# Chromatin-bound proteins of G1-arrested wild-type Saccharomyces cerevisiae after Zeocin versus untreated (1 to 202 of 1217)

Wild-type budding yeast were arrested in G1 with alpha-factor and then either exposed to Zeocin or left untreated. Zeocin belongs to the bleomycin family and breaks DNA strands, activating the DNA damage checkpoint, which can trigger degradation of core histones. Chromatin-bound proteins were crosslinked, enriched on a sucrose gradient and quantified with isobaric tags.

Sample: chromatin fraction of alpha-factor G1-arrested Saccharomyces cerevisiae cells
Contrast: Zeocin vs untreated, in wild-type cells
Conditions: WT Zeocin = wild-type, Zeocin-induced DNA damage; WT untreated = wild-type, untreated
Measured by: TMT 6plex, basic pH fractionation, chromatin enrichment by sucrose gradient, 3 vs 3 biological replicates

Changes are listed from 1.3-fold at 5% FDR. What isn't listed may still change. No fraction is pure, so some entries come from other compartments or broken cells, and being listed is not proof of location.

Of 4012 proteins tested, 330 were higher and 887 lower in “WT Zeocin” than in “WT untreated”.

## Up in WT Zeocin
CDC5, Cell cycle serine/threonine-protein kinase CDC5/MSD2 [P32562]	4-fold
ALK1, Serine/threonine-protein kinase Haspin homolog ALK1 [P43633]	2.8-fold
MCD1, Sister chromatid cohesion protein 1 [Q12158]	2.6-fold
IRR1, Cohesin subunit SCC3 [P40541]	2.1-fold
HAC1, Transcriptional activator HAC1 [P41546]	2-fold
YIH1, Protein IMPACT homolog [P25637]	1.8-fold
RPP2A, Large ribosomal subunit protein P2A [P05319]	1.8-fold
PDS5, Sister chromatid cohesion protein PDS5 [Q04264]	1.8-fold
PAC10, Prefoldin subunit 3 [P48363]	1.7-fold
AIM45, Probable electron transfer flavoprotein subunit alpha, mitochondrial [Q12480]	1.7-fold
FRD1, Fumarate reductase 1 [P32614]	1.7-fold
PRO2, Gamma-glutamyl phosphate reductase [P54885]	1.7-fold
PMI40, Mannose-6-phosphate isomerase [P29952]	1.7-fold
ARO9, Aromatic amino acid aminotransferase 2 [P38840]	1.7-fold
CSA1, CDC5 pindle pole body anchor protein 1 [Q06616]	1.7-fold
RNR4, Ribonucleoside-diphosphate reductase small chain 2 [P49723]	1.6-fold
VHS3, Phosphopantothenoylcysteine decarboxylase subunit VHS3 [Q08438]	1.6-fold
VIK1, Spindle pole body-associated protein VIK1 [Q12045]	1.6-fold
FMP41, Oxaloacetate tautomerase FMP41, mitochondrial [P53889]	1.6-fold
YOR238W, Uncharacterized protein YOR238W [Q08634]	1.6-fold
RPP1A, Large ribosomal subunit protein P1A [P05318]	1.6-fold
NSA2, Ribosome biogenesis protein NSA2 [P40078]	1.6-fold
TUP1, General transcriptional corepressor TUP1 [P16649]	1.6-fold
RAD54, DNA repair and recombination protein RAD54 [P32863]	1.6-fold
RNR2, Ribonucleoside-diphosphate reductase small chain 1 [P09938]	1.6-fold
RIX1, Pre-rRNA-processing protein RIX1 [P38883]	1.6-fold
FPR2, Peptidyl-prolyl cis-trans isomerase FPR2 [P32472]	1.6-fold
AAH1, Adenine deaminase [P53909]	1.6-fold
ARC19, Actin-related protein 2/3 complex subunit 4 [P33204]	1.6-fold
LYS12, Homoisocitrate dehydrogenase, mitochondrial [P40495]	1.6-fold
RPS27A, Small ribosomal subunit protein eS27A [P35997]	1.6-fold
RAD51, DNA repair protein RAD51 [P25454]	1.5-fold
RPS30B, Small ribosomal subunit protein eS30B [P0CX34]	1.5-fold
YPT31, GTP-binding protein YPT31/YPT8 [P38555]	1.5-fold
PLP1, Phosducin-like protein 1 [Q04004]	1.5-fold
RPP2B, Large ribosomal subunit protein P2B [P02400]	1.5-fold
CHS2, Chitin synthase 2 [P14180]	1.5-fold
ATF1, Alcohol O-acetyltransferase 1 [P40353]	1.5-fold
CDC21, Thymidylate synthase [P06785]	1.5-fold
VMA4, V-type proton ATPase subunit E [P22203]	1.5-fold
IPI1, Pre-rRNA-processing protein IPI1 [P38803]	1.5-fold
ZIM17, Mitochondrial protein import protein ZIM17 [P42844]	1.5-fold
MRPL51, Large ribosomal subunit protein mL43 [Q06090]	1.5-fold
SFA1, S-(hydroxymethyl)glutathione dehydrogenase [P32771]	1.5-fold
TMA19, Translationally-controlled tumor protein homolog [P35691]	1.5-fold
MSF1, Phenylalanine--tRNA ligase, mitochondrial [P08425]	1.5-fold
SHM2, Serine hydroxymethyltransferase, cytosolic [P37291]	1.5-fold
MRX12, MIOREX complex component 12 [P47084]	1.5-fold
CNB1, Calcineurin subunit B [P25296]	1.5-fold
TWF1, Twinfilin-1 [P53250]	1.5-fold
VMA10, V-type proton ATPase subunit G [P48836]	1.5-fold
BAT2, Branched-chain-amino-acid aminotransferase, cytosolic [P47176]	1.5-fold
BUD7, Bud site selection protein 7 [Q08754]	1.5-fold
RPN12, 26S proteasome regulatory subunit RPN12 [P32496]	1.5-fold
PYC2, Pyruvate carboxylase 2 [P32327]	1.5-fold
YKR011C, Uncharacterized protein YKR011C [Q02209]	1.5-fold
RKM1, Ribosomal lysine N-methyltransferase 1 [Q08961]	1.5-fold
RKI1, Ribose-5-phosphate isomerase [Q12189]	1.5-fold
PRO3, Pyrroline-5-carboxylate reductase [P32263]	1.5-fold
ILS1, Isoleucine--tRNA ligase, cytoplasmic [P09436]	1.5-fold
ABP1, Actin-binding protein [P15891]	1.5-fold
ADO1, Adenosine kinase [P47143]	1.5-fold
MRP49, Large ribosomal subunit protein mL61 [P32388]	1.5-fold
ABZ2, Aminodeoxychorismate lyase [Q03266]	1.5-fold
BNA1, 3-hydroxyanthranilate 3,4-dioxygenase [P47096]	1.5-fold
AFG1, Protein AFG1 [P32317]	1.5-fold
GRX5, Monothiol glutaredoxin-5, mitochondrial [Q02784]	1.5-fold
TUF1, Elongation factor Tu, mitochondrial [P02992]	1.5-fold
UBC13, Ubiquitin-conjugating enzyme E2 13 [P52490]	1.5-fold
HEM13, Oxygen-dependent coproporphyrinogen-III oxidase [P11353]	1.5-fold
DLD3, D-2-hydroxyglutarate--pyruvate transhydrogenase DLD3 [P39976]	1.5-fold
AVL9, Late secretory pathway protein AVL9 [Q12500]	1.5-fold
DUT1, Deoxyuridine 5'-triphosphate nucleotidohydrolase [P33317]	1.5-fold
GRH1, GRASP65 homolog protein 1 [Q04410]	1.5-fold
RPN13, 26S proteasome regulatory subunit RPN13 [O13563]	1.5-fold
LTP1, Low molecular weight phosphotyrosine protein phosphatase [P40347]	1.5-fold
RPS12, Small ribosomal subunit protein eS12 [P48589]	1.5-fold
GET3, ATPase GET3 [Q12154]	1.4-fold
FCY1, Cytosine deaminase [Q12178]	1.4-fold
REI1, Cytoplasmic 60S subunit biogenesis factor REI1 [P38344]	1.4-fold
ENT3, Epsin-3 [P47160]	1.4-fold
YOR022C, Probable phospholipase YOR022C, mitochondrial [Q12204]	1.4-fold
BAT1, Branched-chain-amino-acid aminotransferase, mitochondrial [P38891]	1.4-fold
HMX1, Heme-binding protein HMX1 [P32339]	1.4-fold
CEX1, Cytoplasmic export protein 1 [Q12453]	1.4-fold
RPN11, Ubiquitin carboxyl-terminal hydrolase RPN11 [P43588]	1.4-fold
IBA57, Iron-sulfur cluster assembly factor IBA57, mitochondrial [P47158]	1.4-fold
ADH5, Alcohol dehydrogenase 5 [P38113]	1.4-fold
RPS0A, Small ribosomal subunit protein uS2A [P32905]	1.4-fold
ADI1, Acireductone dioxygenase [Q03677]	1.4-fold
AIM9, Altered inheritance of mitochondria protein 9, mitochondrial [P40053]	1.4-fold
CCT5, T-complex protein 1 subunit epsilon [P40413]	1.4-fold
PFK2, ATP-dependent 6-phosphofructokinase subunit beta [P16862]	1.4-fold
PRO1, Glutamate 5-kinase [P32264]	1.4-fold
BUD23, 18S rRNA (guanine(1575)-N(7))-methyltransferase [P25627]	1.4-fold
CAJ1, Protein CAJ1 [P39101]	1.4-fold
NOP53, Ribosome biogenesis protein NOP53 [Q12080]	1.4-fold
URA1, Dihydroorotate dehydrogenase (fumarate) [P28272]	1.4-fold
PRS2, Ribose-phosphate pyrophosphokinase 2 [P38620]	1.4-fold
SEC53, Phosphomannomutase [P07283]	1.4-fold
RAM1, Protein farnesyltransferase subunit beta [P22007]	1.4-fold

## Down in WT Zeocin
HTB2, Histone H2B.2 [P02294]	5.3-fold
TOA1, Transcription initiation factor IIA large subunit [P32773]	4.5-fold
SIZ1, E3 SUMO-protein ligase SIZ1 [Q04195]	4.3-fold
HMO1, High mobility group protein 1 [Q03973]	4.2-fold
RPA14, DNA-directed RNA polymerase I subunit RPA14 [P50106]	4.2-fold
IOC4, ISWI one complex protein 4 [Q04213]	4.2-fold
HTB1, Histone H2B.1 [P02293]	4.1-fold
CLN3, G1/S-specific cyclin CLN3 [P13365]	4.1-fold
IST2, Increased sodium tolerance protein 2 [P38250]	4-fold
RRN11, RNA polymerase I-specific transcription initiation factor RRN11 [Q04712]	3.9-fold
TEC1, Ty transcription activator TEC1 [P18412]	3.9-fold
SWC3, SWR1-complex protein 3 [P31376]	3.9-fold
NSP1, Nucleoporin NSP1 [P14907]	3.9-fold
IES2, Ino eighty subunit 2 [P40154]	3.8-fold
TOP1, DNA topoisomerase 1 [P04786]	3.8-fold
SKO1, CRE-binding bZIP protein SKO1 [Q02100]	3.8-fold
HHT1, Histone H3 [P61830]	3.7-fold
IES1, Ino eighty subunit 1 [P43579]	3.7-fold
IOC2, ISWI one complex protein 2 [Q12072]	3.6-fold
SRM1, Guanine nucleotide exchange factor SRM1 [P21827]	3.6-fold
IES5, Ino eighty subunit 5 [P40060]	3.5-fold
HHF1, Histone H4 [P02309]	3.5-fold
RSC1, Chromatin structure-remodeling complex subunit RSC1 [P53236]	3.5-fold
ARP8, Actin-like protein ARP8 [Q12386]	3.5-fold
NHP10, Non-histone protein 10 [Q03435]	3.5-fold
NET1, Nucleolar protein NET1 [P47035]	3.4-fold
RSC3, Chromatin structure-remodeling complex protein RSC3 [Q06639]	3.4-fold
RFM1, Repression factor of MSEs protein 1 [Q12192]	3.4-fold
HTL1, High temperature lethal protein 1 [Q9URQ5]	3.4-fold
VPS72, Vacuolar protein sorting-associated protein 72 [Q03388]	3.4-fold
TAF13, Transcription initiation factor TFIID subunit 13 [P11747]	3.3-fold
TAF14, Transcription initiation factor TFIID subunit 14 [P35189]	3.3-fold
TOF2, Topoisomerase 1-associated factor 2 [Q02208]	3.3-fold
ARP4, Actin-related protein 4 [P80428]	3.3-fold
TAF10, SAGA complex/transcription factor TFIID complex subunit TAF10 [Q12030]	3.3-fold
ABF2, ARS-binding factor 2, mitochondrial [Q02486]	3.3-fold
SFH1, Chromatin structure-remodeling complex subunit SFH1 [Q06168]	3.3-fold
BDF1, Bromodomain-containing factor 1 [P35817]	3.2-fold
TAF12, SAGA complex/transcription factor TFIID complex subunit TAF12 [Q03761]	3.2-fold
RSC8, Chromatin structure-remodeling complex protein RSC8 [P43609]	3.2-fold
STE2, Pheromone alpha factor receptor [D6VTK4]	3.2-fold
ISW1, ISWI chromatin-remodeling complex ATPase ISW1 [P38144]	3.2-fold
MGM101, Mitochondrial genome maintenance protein MGM101 [P32787]	3.2-fold
RRN10, RNA polymerase I-specific transcription initiation factor RRN10 [P38204]	3.2-fold
GCN4, General control transcription factor GCN4 [P03069]	3.2-fold
LDB7, Chromatin structure-remodeling complex protein RSC14 [P38210]	3.2-fold
YNG1, Protein YNG1 [Q08465]	3.1-fold
IOC3, ISWI one complex protein 3 [P43596]	3.1-fold
TAF6, SAGA complex/transcription factor TFIID complex subunit TAF6 [P53040]	3.1-fold
TPM1, Tropomyosin-1 [P17536]	3.1-fold
RSC2, Chromatin structure-remodeling complex subunit RSC2 [Q06488]	3.1-fold
DIP2, U3 small nucleolar RNA-associated protein 12 [Q12220]	3.1-fold
TAF9, SAGA complex/transcription factor TFIID complex subunit TAF9 [Q05027]	3.1-fold
CWP1, Cell wall protein CWP1 [P28319]	3-fold
HTA1, Histone H2A.1 [P04911]	3-fold
TAF5, SAGA complex/transcription factor TFIID complex subunit TAF5 [P38129]	3-fold
TAF11, Transcription initiation factor TFIID subunit 11 [Q04226]	3-fold
ARP7, Actin-related protein 7 [Q12406]	3-fold
RSC58, Chromatin structure-remodeling complex protein RSC58 [Q07979]	3-fold
RPA34, DNA-directed RNA polymerase I subunit RPA34 [P47006]	3-fold
TAF1, Transcription initiation factor TFIID subunit 1 [P46677]	3-fold
TAF4, Transcription initiation factor TFIID subunit 4 [P50105]	3-fold
MAC1, Metal-binding activator 1 [P35192]	3-fold
BDP1, Transcription factor TFIIIB component B'' [P46678]	3-fold
SPT15, TATA-box-binding protein [P13393]	3-fold
MOT1, TATA-binding protein-associated factor MOT1 [P32333]	3-fold
SAS3, Histone acetyltransferase SAS3 [P34218]	3-fold
LSB1, LAS seventeen-binding protein 1 [P53281]	2.9-fold
INO80, Chromatin-remodeling ATPase INO80 [P53115]	2.9-fold
STH1, Nuclear protein STH1/NPS1 [P32597]	2.9-fold
POB3, FACT complex subunit POB3 [Q04636]	2.9-fold
BRF1, Transcription factor IIIB 70 kDa subunit [P29056]	2.9-fold
GAR1, H/ACA ribonucleoprotein complex subunit GAR1 [P28007]	2.9-fold
NUP116, Nucleoporin NUP116/NSP116 [Q02630]	2.9-fold
NHP6A, Non-histone chromosomal protein 6A [P11632]	2.9-fold
RSC4, Chromatin structure-remodeling complex subunit RSC4 [Q02206]	2.9-fold
IES4, Ino eighty subunit 4 [Q08561]	2.9-fold
ARP5, Actin-related protein 5 [P53946]	2.9-fold
CBF5, H/ACA ribonucleoprotein complex subunit CBF5 [P33322]	2.9-fold
IES6, Chromatin-remodeling complex subunit IES6 [P32617]	2.9-fold
TAF2, Transcription initiation factor TFIID subunit 2 [P23255]	2.9-fold
RSC30, Chromatin structure-remodeling complex protein RSC30 [P38781]	2.9-fold
TFB1, General transcription and DNA repair factor IIH subunit TFB1 [P32776]	2.9-fold
CMR1, DNA damage-binding protein CMR1 [Q12510]	2.9-fold
SHE3, SWI5-dependent HO expression protein 3 [P38272]	2.9-fold
RTT102, Regulator of Ty1 transposition protein 102 [P53330]	2.9-fold
NHP2, H/ACA ribonucleoprotein complex subunit NHP2 [P32495]	2.8-fold
BUR6, Negative cofactor 2 complex subunit alpha [P40096]	2.8-fold
ITC1, Imitation switch two complex protein 1 [P53125]	2.8-fold
RPC53, DNA-directed RNA polymerase III subunit RPC4 [P25441]	2.8-fold
NTO1, NuA3 HAT complex component NTO1 [Q12311]	2.8-fold
SPC42, Spindle pole body component SPC42 [P36094]	2.8-fold
TAF7, Transcription initiation factor TFIID subunit 7 [Q05021]	2.8-fold
RSC9, Chromatin structure-remodeling complex subunit RSC9 [Q03124]	2.8-fold
RPA190, DNA-directed RNA polymerase I subunit RPA190 [P10964]	2.8-fold
MET32, Transcriptional regulator MET32 [Q12041]	2.8-fold
YAF9, Protein AF-9 homolog [P53930]	2.8-fold
SUM1, Suppressor of mar1-1 protein [P46676]	2.8-fold
TAF8, Transcription initiation factor TFIID subunit 8 [Q03750]	2.8-fold
RSC6, Chromatin structure-remodeling complex protein RSC6 [P25632]	2.8-fold
YHR177W, Uncharacterized protein YHR177W [P38867]	2.8-fold

Core histones H2B, H3 and H4 fall, as do INO80 subunits (IES1, IES2, IES5, ARP8, NHP10), the ISW1 partners IOC2 and IOC4, RSC subunits and RNA polymerase I machinery. The polo kinase CDC5, the cohesin subunits MCD1, IRR1 and PDS5, and the recombination protein RAD54 rise. Each protein is measured as a share of the total chromatin-fraction protein, so a broad loss of nucleosomes also shifts the relative level of every other protein.